## Q948P5 (Ferritin-4, chloroplastic), Glycine max

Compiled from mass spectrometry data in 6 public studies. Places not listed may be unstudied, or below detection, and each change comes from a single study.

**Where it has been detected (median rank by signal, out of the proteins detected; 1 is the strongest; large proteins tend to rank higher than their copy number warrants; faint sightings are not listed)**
  tempeh (microbial community with Glycine max): no. 130 of 1100 (1 study)
  root: no. 610 of 5500 (1 study)
  radicle: no. 510 of 3100 (1 study)
  miso (microbial community with Glycine max): no. 660 of 1200 (1 study)
  alternative protein food: no. 1900 of 4300 (1 study)
  leaf: no. 5000 of 7200 (1 study)

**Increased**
  leaves of soybean plants (Glycine max); Tetranychus urticae infestation (21 days) vs not infested: 9x (n=3)
  roots including hypocotyl of 4-day-old soybean seedlings, cultivar Enrei; flooding (2 days) vs non-flooded, in wild type: 2x (n=3)